== Chaetomium thermophilum homogentisate 1,2-dioxygenase (CTHT_0044520) ==

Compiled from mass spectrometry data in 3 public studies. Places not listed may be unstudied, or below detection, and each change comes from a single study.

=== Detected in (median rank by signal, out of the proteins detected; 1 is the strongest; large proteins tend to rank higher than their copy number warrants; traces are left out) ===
- mycelium; #160 of 3700 (1 study)
- cultured cells; #390 of 5000 (1 study)

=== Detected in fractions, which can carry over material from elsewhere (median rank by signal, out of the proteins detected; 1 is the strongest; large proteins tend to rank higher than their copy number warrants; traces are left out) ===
- cultured cells, high-molecular-weight SEC fractions; #480 of 3000 (1 study)